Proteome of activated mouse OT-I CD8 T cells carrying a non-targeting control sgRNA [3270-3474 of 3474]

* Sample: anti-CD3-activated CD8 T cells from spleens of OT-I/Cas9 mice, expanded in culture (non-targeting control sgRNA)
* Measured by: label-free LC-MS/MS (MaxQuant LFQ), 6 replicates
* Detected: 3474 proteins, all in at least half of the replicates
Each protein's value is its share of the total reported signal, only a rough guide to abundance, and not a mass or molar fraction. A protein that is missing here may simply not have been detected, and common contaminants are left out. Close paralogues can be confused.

rank,gene name,protein,abundance (ppm),found in
3270,Mtx1,Metaxin-1,14,4/6
3271,Traf6,TNF receptor-associated factor 6,13,4/6
3272,Morf4l1,Mortality factor 4-like protein 1,13,4/6
3273,Tprkb,EKC/KEOPS complex subunit Tprkb,13,3/6
3274,Xpo7,Exportin-7,13,3/6
3275,Meaf6,Chromatin modification-related protein MEAF6,13,3/6
3276,Q5EBG8,Uncharacterized protein C1orf50 homolog,13,4/6
3277,Actr10,Actin-related protein 10,13,4/6
3278,Ccdc137,Coiled-coil domain-containing protein 137,13,4/6
3279,Bid,BH3-interacting domain death agonist,13,3/6
3280,Rab3gap2,Rab3 GTPase-activating protein non-catalytic subunit,13,5/6
3281,Scaf8,SR-related and CTD-associated factor 8,13,4/6
3282,Cep85,Centrosomal protein of 85 kDa,13,4/6
3283,Timm29,Mitochondrial import inner membrane translocase subunit Tim29,13,4/6
3284,Tesc,Calcineurin B homologous protein 3,13,6/6
3285,Ptges2,Prostaglandin E synthase 2,13,4/6
3286,Gpd1l,Glycerol-3-phosphate dehydrogenase 1-like protein,13,3/6
3287,Polr3d,DNA-directed RNA polymerase III subunit RPC4,13,6/6
3288,Nceh1,Neutral cholesterol ester hydrolase 1,13,3/6
3289,Klc2,Kinesin light chain 2,13,4/6
3290,Eomes,Eomesodermin homolog,13,4/6
3291,Aldh1b1,"Aldehyde dehydrogenase X, mitochondrial",13,4/6
3292,Acad8,"Isobutyryl-CoA dehydrogenase, mitochondrial",13,4/6
3293,Sirt7,NAD-dependent protein deacetylase sirtuin-7,13,4/6
3294,Tarbp2,RISC-loading complex subunit TARBP2,13,3/6
3295,Pik3r4,Phosphoinositide 3-kinase regulatory subunit 4,13,6/6
3296,Mrpl18,Large ribosomal subunit protein uL18m,13,3/6
3297,Relch,RAB11-binding protein RELCH,13,5/6
3298,Prkab1,5'-AMP-activated protein kinase subunit beta-1,13,6/6
3299,Chd7,Chromodomain-helicase-DNA-binding protein 7,13,6/6
3300,Rhot1,Mitochondrial Rho GTPase 1,12,5/6
3301,Armc10,Armadillo repeat-containing protein 10,12,3/6
3302,Pon2,Serum paraoxonase/arylesterase 2,12,6/6
3303,Ppm1h,Protein phosphatase 1H,12,4/6
3304,Mtfr1l,Mitochondrial fission regulator 1-like,12,5/6
3305,Hmgcr,3-hydroxy-3-methylglutaryl-coenzyme A reductase,12,4/6
3306,Mrpl33,Large ribosomal subunit protein bL33m,12,5/6
3307,Hdhd5,Haloacid dehalogenase-like hydrolase domain-containing 5,12,6/6
3308,Tgs1,Trimethylguanosine synthase,12,5/6
3309,Haus3,HAUS augmin-like complex subunit 3,12,4/6
3310,Kmt2d,Histone-lysine N-methyltransferase 2D,12,3/6
3311,Trmt61a,tRNA (adenine(58)-N(1))-methyltransferase catalytic subunit TRMT61A,12,3/6
3312,Rsrc2,Arginine/serine-rich coiled-coil protein 2,12,3/6
3313,Rp2,Protein XRP2,12,3/6
3314,Tars2,"Threonine--tRNA ligase, mitochondrial",12,4/6
3315,Ints14,Integrator complex subunit 14,12,4/6
3316,Itpr3,"Inositol 1,4,5-trisphosphate-gated calcium channel ITPR3",12,4/6
3317,Polr3c,DNA-directed RNA polymerase III subunit RPC3,12,3/6
3318,Dcaf5,DDB1- and CUL4-associated factor 5,12,4/6
3319,Kmt2a,Histone-lysine N-methyltransferase 2A,12,5/6
3320,Emc10,ER membrane protein complex subunit 10,12,4/6
3321,Bsdc1,BSD domain-containing protein 1,12,4/6
3322,Tbrg1,Transforming growth factor beta regulator 1,12,4/6
3323,Skap2,Src kinase-associated phosphoprotein 2,12,3/6
3324,Nt5dc1,5'-nucleotidase domain-containing protein 1,12,3/6
3325,Prune1,Exopolyphosphatase PRUNE1,12,5/6
3326,Ncor2,Nuclear receptor corepressor 2,12,6/6
3327,Pola1,DNA polymerase alpha catalytic subunit,12,4/6
3328,Malt1,Mucosa-associated lymphoid tissue lymphoma translocation protein 1 homolog,11,3/6
3329,Heatr5b,HEAT repeat-containing protein 5B,11,3/6
3330,Sephs2,"Selenide, water dikinase 2",11,4/6
3331,Dusp12,Dual specificity protein phosphatase 12,11,4/6
3332,Stat6,Signal transducer and transcription activator 6,11,6/6
3333,Racgap1,Rac GTPase-activating protein 1,11,5/6
3334,Ppwd1,Peptidylprolyl isomerase domain and WD repeat-containing protein 1,11,3/6
3335,Pgk2,Phosphoglycerate kinase 2,11,6/6
3336,Bphl,Serine hydrolase BPHL,11,4/6
3337,Afg3l1,Mitochondrial inner membrane m-AAA protease component AFG3L1,11,4/6
3338,Coasy,Bifunctional coenzyme A synthase,11,3/6
3339,Kctd12,BTB/POZ domain-containing protein KCTD12,11,4/6
3340,Kif21b,Kinesin-like protein KIF21B,11,6/6
3341,Lrba,Lipopolysaccharide-responsive and beige-like anchor protein,11,3/6
3342,Dnajb12,DnaJ homolog subfamily B member 12,11,3/6
3343,Flnb,Filamin-B,11,5/6
3344,Cybc1,Cytochrome b-245 chaperone 1,11,4/6
3345,Crk,Adapter molecule crk,11,3/6
3346,Upf2,Regulator of nonsense transcripts 2,11,5/6
3347,Coq3,"Ubiquinone biosynthesis O-methyltransferase, mitochondrial",11,4/6
3348,Urod,Uroporphyrinogen decarboxylase,11,3/6
3349,Keap1,Kelch-like ECH-associated protein 1,11,4/6
3350,Slc25a13,"Electrogenic aspartate/glutamate antiporter SLC25A13, mitochondrial",11,3/6
3351,Ptpn22,Tyrosine-protein phosphatase non-receptor type 22,11,4/6
3352,Acap2,"Arf-GAP with coiled-coil, ANK repeat and PH domain-containing protein 2",11,4/6
3353,Ksr1,Kinase suppressor of Ras 1,11,3/6
3354,Prpf39,Pre-mRNA-processing factor 39,11,3/6
3355,Golga7,Golgin subfamily A member 7,11,3/6
3356,Htra2,"Serine protease HTRA2, mitochondrial",11,4/6
3357,Thoc7,THO complex subunit 7 homolog,11,3/6
3358,Jaml,Junctional adhesion molecule-like,11,4/6
3359,Fgd3,"FYVE, RhoGEF and PH domain-containing protein 3",10,4/6
3360,Irgq,Immunity-related GTPase family Q protein,10,6/6
3361,Nelfb,Negative elongation factor B,10,4/6
3362,Toe1,Target of EGR1 protein 1,10,3/6
3363,Ctdspl2,CTD small phosphatase-like protein 2,10,3/6
3364,Trmt1l,tRNA (guanine(27)-N(2))-dimethyltransferase,10,4/6
3365,Ncoa3,Nuclear receptor coactivator 3,10,4/6
3366,Orc3,Origin recognition complex subunit 3,10,6/6
3367,Clec2d/Clec2g,C-type lectin domain family 2 member D,10,5/6
3368,Plaat3,Phospholipase A and acyltransferase 3,10,3/6
3369,Mtif2,"Translation initiation factor IF-2, mitochondrial",10,3/6
3370,Commd10,COMM domain-containing protein 10,10,5/6
3371,Aftph,Aftiphilin,10,4/6
3372,Actr8,Actin-related protein 8,10,4/6
3373,Gba1,Lysosomal acid glucosylceramidase,10,3/6
3374,Ankzf1,tRNA endonuclease ANKZF1,10,6/6
3375,Slc38a10,Solute carrier family 38 member 10,10,4/6
3376,Stx6,Syntaxin-6,9.9,4/6
3377,Znf830,Zinc finger protein 830,9.9,3/6
3378,Tmed4,Transmembrane emp24 domain-containing protein 4,9.9,3/6
3379,Ctc1,CST complex subunit CTC1,9.8,4/6
3380,Thap11,THAP domain-containing protein 11,9.6,5/6
3381,Slmap,Sarcolemmal membrane-associated protein,9.6,3/6
3382,Krit1,Krev interaction trapped protein 1,9.5,3/6
3383,Ell,RNA polymerase II elongation factor ELL,9.5,3/6
3384,Aurka,Aurora kinase A,9.5,4/6
3385,Cisd3,"CDGSH iron-sulfur domain-containing protein 3, mitochondrial",9.5,3/6
3386,Clasp2,CLIP-associating protein 2,9.5,3/6
3387,Rftn1,Raftlin,9.4,3/6
3388,Fam3a,Protein FAM3A,9.4,4/6
3389,Pole,DNA polymerase epsilon catalytic subunit A,9.3,3/6
3390,Mlh1,DNA mismatch repair protein Mlh1,9.3,3/6
3391,Map3k7,Mitogen-activated protein kinase kinase kinase 7,9.2,3/6
3392,Tnip2,TNFAIP3-interacting protein 2,9.1,3/6
3393,Lemd2,LEM domain-containing protein 2,9.1,3/6
3394,Nbn,Nibrin,9.1,3/6
3395,Kcmf1,E3 ubiquitin-protein ligase KCMF1,9,3/6
3396,Sun1,SUN domain-containing protein 1,9,4/6
3397,Trim33,E3 ubiquitin-protein ligase TRIM33,8.9,3/6
3398,Arih2,E3 ubiquitin-protein ligase ARIH2,8.9,3/6
3399,Gtf2h2,General transcription factor IIH subunit 2,8.9,6/6
3400,Mrpl44,Large ribosomal subunit protein mL44,8.8,3/6
3401,Hemk2,Methyltransferase HEMK2,8.8,5/6
3402,Pdzd11,PDZ domain-containing protein 11,8.8,3/6
3403,Pcid2,PCI domain-containing protein 2,8.8,4/6
3404,Tssc4,U5 small nuclear ribonucleoprotein TSSC4,8.7,4/6
3405,Pdcl,Phosducin-like protein,8.7,4/6
3406,Ckap2,Cytoskeleton-associated protein 2,8.7,4/6
3407,Topbp1,DNA topoisomerase 2-binding protein 1,8.7,3/6
3408,Commd5,COMM domain-containing protein 5,8.6,4/6
3409,Commd6,COMM domain-containing protein 6,8.6,3/6
3410,Casp2,Caspase-2,8.6,5/6
3411,Phip,PH-interacting protein,8.4,3/6
3412,Znf800,Zinc finger protein 800,8.4,3/6
3413,Ube2h,Ubiquitin-conjugating enzyme E2 H,8.4,4/6
3414,Polb,DNA polymerase beta,8.4,3/6
3415,Gemin2,Gem-associated protein 2,8.3,3/6
3416,Mtmr1,Phosphatidylinositol-3-phosphate phosphatase MTMR1,8.3,4/6
3417,Spc25,Kinetochore protein Spc25,8.3,3/6
3418,Syne1,Nesprin-1,8.2,3/6
3419,Mccc1,"Methylcrotonoyl-CoA carboxylase subunit alpha, mitochondrial",8.2,3/6
3420,Mast3,Microtubule-associated serine/threonine-protein kinase 3,8.2,3/6
3421,Galnt3,Polypeptide N-acetylgalactosaminyltransferase 3,8.1,5/6
3422,Ctps2,CTP synthase 2,8.1,3/6
3423,Acbd6,Acyl-CoA-binding domain-containing protein 6,8,3/6
3424,Arid2,AT-rich interactive domain-containing protein 2,7.9,4/6
3425,Bmp2k,BMP-2-inducible protein kinase,7.9,3/6
3426,Cox16,"Cytochrome c oxidase assembly protein COX16 homolog, mitochondrial",7.9,3/6
3427,Cdc26,Anaphase-promoting complex subunit CDC26,7.6,3/6
3428,Rab9a,Ras-related protein Rab-9A,7.6,3/6
3429,Top3b,DNA topoisomerase 3-beta-1,7.6,3/6
3430,Cog1,Conserved oligomeric Golgi complex subunit 1,7.6,3/6
3431,Sdf2,Stromal cell-derived factor 2,7.5,3/6
3432,Ubr2,E3 ubiquitin-protein ligase UBR2,7.4,3/6
3433,Kdm4a,Lysine-specific demethylase 4A,7.3,3/6
3434,Reep4,Receptor expression-enhancing protein 4,7.3,3/6
3435,Emilin2,EMILIN-2,7.3,3/6
3436,Gga3,ADP-ribosylation factor-binding protein GGA3,7.2,4/6
3437,Ermp1,Endoplasmic reticulum metallopeptidase 1,7.2,3/6
3438,Cit,Citron Rho-interacting kinase,7.2,3/6
3439,Arfgef2,Brefeldin A-inhibited guanine nucleotide-exchange protein 2,7.1,4/6
3440,Mkln1,Muskelin,7.1,3/6
3441,Cdk17/Cdk16,Cyclin-dependent kinase 17,7,3/6
3442,Smarca2,SWI/SNF-related matrix-associated actin-dependent regulator of chromatin subfamily A member 2,6.9,3/6
3443,Prex1,"Phosphatidylinositol 3,4,5-trisphosphate-dependent Rac exchanger 1 protein",6.9,4/6
3444,Akr1e2,"1,5-anhydro-D-fructose reductase",6.8,3/6
3445,Cpeb4,Cytoplasmic polyadenylation element-binding protein 4,6.8,3/6
3446,Cnot10,CCR4-NOT transcription complex subunit 10,6.7,3/6
3447,Ndufaf4,NADH dehydrogenase [ubiquinone] 1 alpha subcomplex assembly factor 4,6.7,4/6
3448,Tbc1d25,TBC1 domain family member 25,6.7,3/6
3449,Sirt5,"NAD-dependent protein deacylase sirtuin-5, mitochondrial",6.7,4/6
3450,Tsen34,tRNA-splicing endonuclease subunit Sen34,6.5,3/6
3451,Lrrfip2,Leucine-rich repeat flightless-interacting protein 2,6.4,3/6
3452,Rbl2,Retinoblastoma-like protein 2,6.3,3/6
3453,Itm2b,Integral membrane protein 2B,6.3,3/6
3454,Pigs,GPI-anchor transamidase component PIGS,6.2,3/6
3455,Pus7l,Pseudouridylate synthase PUS7L,6.2,3/6
3456,Fhip2b,FHF complex subunit HOOK-interacting protein 2B,6.1,3/6
3457,Carmil2,"Capping protein, Arp2/3 and myosin-I linker protein 2",6,3/6
3458,Arap1,"Arf-GAP with Rho-GAP domain, ANK repeat and PH domain-containing protein 1",5.8,3/6
3459,Mtmr3,"Phosphatidylinositol-3,5-bisphosphate 3-phosphatase MTMR3",5.7,3/6
3460,Tbp/Tbpl2,TATA-box-binding protein,5.7,3/6
3461,Spg7,Mitochondrial inner membrane m-AAA protease component paraplegin,5.5,4/6
3462,Akt1s1,Proline-rich AKT1 substrate 1,5.5,3/6
3463,Trim32,E3 ubiquitin-protein ligase TRIM32,5.5,3/6
3464,Abhd6,Monoacylglycerol lipase ABHD6,5.4,3/6
3465,Terf2ip,Telomeric repeat-binding factor 2-interacting protein 1,5.4,3/6
3466,Supt20h,Transcription factor SPT20 homolog,5.1,3/6
3467,Csnk1g1,Casein kinase I isoform gamma-1,4.8,3/6
3468,Arl1,ADP-ribosylation factor-like protein 1,4.6,3/6
3469,Phykpl,5-phosphohydroxy-L-lysine phospho-lyase,4.5,3/6
3470,Yars2,"Tyrosine--tRNA ligase, mitochondrial",4.3,3/6
3471,Pdk3,"[Pyruvate dehydrogenase (acetyl-transferring)] kinase isozyme 3, mitochondrial",4,3/6
3472,Prkca,Protein kinase C alpha type,3.9,3/6
3473,Parp2,Poly [ADP-ribose] polymerase 2,3.4,3/6
3474,Gtf2h1,General transcription factor IIH subunit 1,3.4,3/6